Protein abundance in the human MOLM-13 acute myeloid leukemia cell line (1 to 222 of 9359)

MOLM-13 is a human acute myeloid leukemia cell line of monocytic character, grown in suspension in RPMI with fetal bovine serum. Before lysis the cells were starved for 2 hours in medium containing only a trace of bovine serum albumin, and whole-cell lysates were analysed by label-free proteomics.

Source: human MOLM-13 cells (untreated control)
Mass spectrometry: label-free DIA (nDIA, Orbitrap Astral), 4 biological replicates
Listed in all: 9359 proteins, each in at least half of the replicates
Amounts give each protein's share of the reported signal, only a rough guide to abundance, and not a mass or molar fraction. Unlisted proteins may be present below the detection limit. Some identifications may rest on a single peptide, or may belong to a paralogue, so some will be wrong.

gene name	name	abundance (%)
H4C1	Histone H4	2.1
ACTB	Actin, cytoplasmic 1	2
H2AC4/H2AC25	Histone H2A type 1-B/E	1.4
H2BC21	Histone H2B type 2-E	1.4
EEF1A1	Elongation factor 1-alpha 1	1.1
TUBA1B	Tubulin alpha-1B chain	0.87
GAPDH	Glyceraldehyde-3-phosphate dehydrogenase	0.74
TUBB4B	Tubulin beta-4B chain	0.66
PPIA	Peptidyl-prolyl cis-trans isomerase A	0.63
RPS27A	Ubiquitin-ribosomal protein eS31 fusion protein	0.5
H1-3	Histone H1.3	0.5
TUBB	Tubulin beta chain	0.44
HSP90AB1	Heat shock protein HSP 90-beta	0.42
ENO1	Alpha-enolase	0.39
H2BC12L	Histone H2B type F-S	0.38
NCL	Nucleolin	0.32
H1-5	Histone H1.5	0.31
PKM	Pyruvate kinase PKM	0.3
RPS16	Small ribosomal subunit protein uS9	0.29
HNRNPA2B1	Heterogeneous nuclear ribonucleoproteins A2/B1	0.29
HSPA8	Heat shock cognate 71 kDa protein	0.29
H3C1	Histone H3.1	0.28
RPL18	Large ribosomal subunit protein eL18	0.28
ALDOA	Fructose-bisphosphate aldolase A	0.27
YWHAZ	14-3-3 protein zeta/delta	0.27
PRDX1	Peroxiredoxin-1	0.26
H2AZ1/H2AZ2	Histone H2A.Z	0.26
PTMA	Prothymosin alpha	0.25
LDHA	L-lactate dehydrogenase A chain	0.24
VIM	Vimentin	0.24
RPS14	Small ribosomal subunit protein uS11	0.24
RPL7	Large ribosomal subunit protein uL30	0.23
RPS25	Small ribosomal subunit protein eS25	0.23
EIF5A	Eukaryotic translation initiation factor 5A-1	0.23
RPS13	Small ribosomal subunit protein uS15	0.23
RPLP0	Large ribosomal subunit protein uL10	0.22
SLC25A5	ADP/ATP translocase 2	0.22
YWHAB	14-3-3 protein beta/alpha	0.22
VDAC3	Non-selective voltage-gated ion channel VDAC3	0.22
EEF2	Elongation factor 2	0.21
HSPE1	10 kDa heat shock protein, mitochondrial	0.21
HSPD1	60 kDa heat shock protein, mitochondrial	0.21
PGK1	Phosphoglycerate kinase 1	0.21
RPL27A	Large ribosomal subunit protein uL15	0.21
ENO3	Beta-enolase	0.2
RPS3	Small ribosomal subunit protein uS3	0.2
LCP1	Plastin-2	0.2
HSPA1A/HSPA1B	Heat shock 70 kDa protein 1A	0.2
RACK1	Small ribosomal subunit protein RACK1	0.2
RPLP2	Large ribosomal subunit protein P2	0.2
LDHB	L-lactate dehydrogenase B chain	0.2
RAN	GTP-binding nuclear protein Ran	0.2
PRG2	Bone marrow proteoglycan	0.19
PPIAL4H	Peptidyl-prolyl cis-trans isomerase A-like 4H	0.19
TRAP1	Heat shock protein 75 kDa, mitochondrial	0.19
CLIC1	Chloride intracellular channel protein 1	0.19
NME2	Nucleoside diphosphate kinase B	0.19
PFN1	Profilin-1	0.19
EIF4A2	Eukaryotic initiation factor 4A-II	0.18
RPL7A	Large ribosomal subunit protein eL8	0.18
NPM1	Nucleophosmin	0.18
TPI1	Triosephosphate isomerase	0.18
RPS8	Small ribosomal subunit protein eS8	0.17
ERP29	Endoplasmic reticulum resident protein 29	0.17
MIF	Macrophage migration inhibitory factor	0.17
HNRNPA1	Heterogeneous nuclear ribonucleoprotein A1	0.17
GNAI1	Guanine nucleotide-binding protein G(i) subunit alpha-1	0.17
HNRNPU	Heterogeneous nuclear ribonucleoprotein U	0.17
RPL4	Large ribosomal subunit protein uL4	0.16
HSP90AA1	Heat shock protein HSP 90-alpha	0.16
CFL1	Cofilin-1	0.16
RPS2	Small ribosomal subunit protein uS5	0.16
RPL12	Large ribosomal subunit protein uL11	0.16
HNRNPK	Heterogeneous nuclear ribonucleoprotein K	0.16
H1-2	Histone H1.2	0.15
ATP5F1A	ATP synthase F(1) complex subunit alpha, mitochondrial	0.15
TXN	Thioredoxin	0.15
P4HB	Protein disulfide-isomerase	0.15
RDX	Radixin	0.15
HSPB1	Heat shock protein beta-1	0.15
RPS9	Small ribosomal subunit protein uS4	0.15
PRTN3	Myeloblastin	0.15
HSPA5	Endoplasmic reticulum chaperone BiP	0.15
PRDX6	Peroxiredoxin-6	0.14
RPSA	Small ribosomal subunit protein uS2	0.14
SETSIP	Protein SETSIP	0.14
RPS12	Small ribosomal subunit protein eS12	0.14
RPS7	Small ribosomal subunit protein eS7	0.14
HNRNPD	Heterogeneous nuclear ribonucleoprotein D0	0.14
HNRNPCL3/HNRNPCL4	Heterogeneous nuclear ribonucleoprotein C-like 3	0.14
RPS18	Small ribosomal subunit protein uS13	0.14
EIF4A1	Eukaryotic initiation factor 4A-I	0.13
CBR3	Carbonyl reductase [NADPH] 3	0.13
RPS20	Small ribosomal subunit protein uS10	0.13
HNRNPC	Heterogeneous nuclear ribonucleoproteins C1/C2	0.13
H1-4	Histone H1.4	0.13
MYH10	Myosin-10	0.13
PPIB	Peptidyl-prolyl cis-trans isomerase B	0.13
ACTG1	Actin, cytoplasmic 2	0.13
PABPC1	Polyadenylate-binding protein 1	0.13
CCT6A	T-complex protein 1 subunit zeta	0.13
RPL17	Large ribosomal subunit protein uL22	0.13
CCT8	T-complex protein 1 subunit theta	0.12
VDAC1	Non-selective voltage-gated ion channel VDAC1	0.12
RPS19	Small ribosomal subunit protein eS19	0.12
VDAC2	Non-selective voltage-gated ion channel VDAC2	0.12
TALDO1	Transaldolase	0.12
RPL23A	Large ribosomal subunit protein uL23	0.12
EEF1G	Elongation factor 1-gamma	0.12
MDH2	Malate dehydrogenase, mitochondrial	0.12
ALDOC	Fructose-bisphosphate aldolase C	0.12
HSP90B1	Endoplasmin	0.12
RPS6	Small ribosomal subunit protein eS6	0.12
RPL6	Large ribosomal subunit protein eL6	0.12
PGAM1	Phosphoglycerate mutase 1	0.12
ACTN1	Alpha-actinin-1	0.12
HMGB1	High mobility group protein B1	0.12
FABP5	Fatty acid-binding protein 5	0.12
DENND2A	DENN domain-containing protein 2A	0.12
CANX	Calnexin	0.11
RPS4X	Small ribosomal subunit protein eS4, X isoform	0.11
RPL24	Large ribosomal subunit protein eL24	0.11
ATP5F1B	ATP synthase F(1) complex subunit beta, mitochondrial	0.11
S100A10	Protein S100-A10	0.11
GSTP1	Glutathione S-transferase P	0.11
HSPA9	Stress-70 protein, mitochondrial	0.11
RPL31	Large ribosomal subunit protein eL31	0.11
S100A11	Protein S100-A11	0.11
APEX1	DNA repair nuclease/redox regulator APEX1	0.11
TKT	Transketolase	0.11
PRDX3	Thioredoxin-dependent peroxide reductase, mitochondrial	0.11
ARHGDIA	Rho GDP-dissociation inhibitor 1	0.11
YWHAE	14-3-3 protein epsilon	0.1
RPS15A	Small ribosomal subunit protein uS8	0.1
PA2G4	Proliferation-associated protein 2G4	0.1
ARPC4	Actin-related protein 2/3 complex subunit 4	0.1
RPL27	Large ribosomal subunit protein eL27	0.1
CCT4	T-complex protein 1 subunit delta	0.1
STMN1	Stathmin	0.1
TAGLN2	Transgelin-2	0.1
ILF2	Interleukin enhancer-binding factor 2	0.1
MYH9	Myosin-9	0.1
ANXA5	Annexin A5	0.1
TPM3	Tropomyosin alpha-3 chain	0.099
CALR	Calreticulin	0.099
SYNE1	Nesprin-1	0.099
MYL6	Myosin light polypeptide 6	0.098
CCT2	T-complex protein 1 subunit beta	0.097
RPS23	Small ribosomal subunit protein uS12	0.097
PHB2	Prohibitin-2	0.097
AHCY	Adenosylhomocysteinase	0.097
CLTC	Clathrin heavy chain 1	0.097
PCBP1	Poly(rC)-binding protein 1	0.096
RNH1	Ribonuclease inhibitor	0.095
PRMT1	Protein arginine N-methyltransferase 1	0.094
RPL9	Large ribosomal subunit protein uL6	0.094
ANXA2P2	Putative annexin A2-like protein	0.093
RPL22	Large ribosomal subunit protein eL22	0.092
SSB	Lupus La protein	0.092
MSN	Moesin	0.092
MAGOHB	Protein mago nashi homolog 2	0.092
HNRNPM	Heterogeneous nuclear ribonucleoprotein M	0.092
UBE2NL	Putative ubiquitin-conjugating enzyme E2 N-like	0.091
SLC25A6	ADP/ATP translocase 3	0.091
RPL10A	Large ribosomal subunit protein uL1	0.091
RPL38	Large ribosomal subunit protein eL38	0.091
RPL13	Large ribosomal subunit protein eL13	0.09
HNRNPDL	Heterogeneous nuclear ribonucleoprotein D-like	0.09
TUBB2A	Tubulin beta-2A chain	0.09
PRDX2	Peroxiredoxin-2	0.09
RPS28	Small ribosomal subunit protein eS28	0.089
PTBP1	Polypyrimidine tract-binding protein 1	0.089
ATP5PD	ATP synthase peripheral stalk subunit d, mitochondrial	0.089
ARF3	ADP-ribosylation factor 3	0.089
VCP	Transitional endoplasmic reticulum ATPase	0.088
LGALS1	Galectin-1	0.087
XRCC5	X-ray repair cross-complementing protein 5	0.087
SYNCRIP	Heterogeneous nuclear ribonucleoprotein Q	0.087
RPL14	Large ribosomal subunit protein eL14	0.087
PDIA6	Protein disulfide-isomerase A6	0.086
PCBP2	Poly(rC)-binding protein 2	0.086
CCT3	T-complex protein 1 subunit gamma	0.085
ANXA2	Annexin A2	0.085
RPL26	Large ribosomal subunit protein uL24	0.085
PAICS	Bifunctional phosphoribosylaminoimidazole carboxylase/phosphoribosylaminoimidazole succinocarboxamide synthetase	0.085
DDX5	Probable ATP-dependent RNA helicase DDX5	0.085
PYGM	Glycogen phosphorylase, muscle form	0.084
PHGDH	D-3-phosphoglycerate dehydrogenase	0.084
DDX39A	ATP-dependent RNA helicase DDX39A	0.083
LRRC59	Leucine-rich repeat-containing protein 59	0.083
TCP1	T-complex protein 1 subunit alpha	0.083
RPL8	Large ribosomal subunit protein uL2	0.082
PDIA3	Protein disulfide-isomerase A3	0.082
RPN1	Dolichyl-diphosphooligosaccharide--protein glycosyltransferase subunit 1	0.082
PSMA8	Proteasome subunit alpha-type 8	0.081
DDOST	Dolichyl-diphosphooligosaccharide--protein glycosyltransferase 48 kDa subunit	0.081
PRDX5	Peroxiredoxin-5, mitochondrial	0.081
EEF1D	Elongation factor 1-delta	0.081
ERH	Enhancer of rudimentary homolog	0.081
HNRNPA3	Heterogeneous nuclear ribonucleoprotein A3	0.08
RPL11	Large ribosomal subunit protein uL5	0.08
DHX9	ATP-dependent RNA helicase A	0.08
RPL19	Large ribosomal subunit protein eL19	0.08
HNRNPH1	Heterogeneous nuclear ribonucleoprotein H	0.079
ARPC5	Actin-related protein 2/3 complex subunit 5	0.079
GPI	Glucose-6-phosphate isomerase	0.079
PKLR	Pyruvate kinase PKLR	0.079
TAF15	TATA-binding protein-associated factor 2N	0.079
RPL13A	Large ribosomal subunit protein uL13	0.078
NME1	Nucleoside diphosphate kinase A	0.078
H2AC21	Histone H2A type 2-B	0.077
RPL10	Large ribosomal subunit protein uL16	0.077
RPL3	Large ribosomal subunit protein uL3	0.077
PPA1	Inorganic pyrophosphatase	0.077
PEBP1	Phosphatidylethanolamine-binding protein 1	0.077
GDI2	Rab GDP dissociation inhibitor beta	0.076
PHB1	Prohibitin 1	0.076
PGD	6-phosphogluconate dehydrogenase, decarboxylating	0.075
TUFM	Elongation factor Tu, mitochondrial	0.075
MARCKSL1	MARCKS-related protein	0.074
GANAB	Neutral alpha-glucosidase AB	0.074
TXNDC5	Thioredoxin domain-containing protein 5	0.074

Histones, actin, tubulins, elongation factors, ribosomal proteins and glycolytic enzymes make up the most abundant proteins. Among low-abundance proteins, the granulocyte colony-stimulating factor receptor CSF3R and the transcription factor MEF2C are detected, consistent with a myeloid origin.